Bacteroides thetaiotaomicron Beta-hexosaminidase (BT_0460)

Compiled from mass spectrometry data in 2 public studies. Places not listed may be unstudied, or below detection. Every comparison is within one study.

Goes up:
egg-white protein vs glucose as sole carbon source [Bacteroides thetaiotaomicron VPI-5482 cultures in minimal medium]: quantified only in Egg white (n=3)
mucin vs glucose as sole carbon source [Bacteroides thetaiotaomicron VPI-5482 cultures in minimal medium]: quantified only in Mucin (n=3)
egg-white protein vs yeast protein as sole carbon source [Bacteroides thetaiotaomicron VPI-5482 cultures in minimal medium]: quantified only in Egg white (n=4)
rokA (glucokinase) deletion vs wild type [whole cells of Bacteroides thetaiotaomicron VPI-5482]: 3.4× (n=5)
rokA deletion in ppGpp0 background vs ppGpp0 alone [whole cells of Bacteroides thetaiotaomicron VPI-5482]: 4.4× (n=6)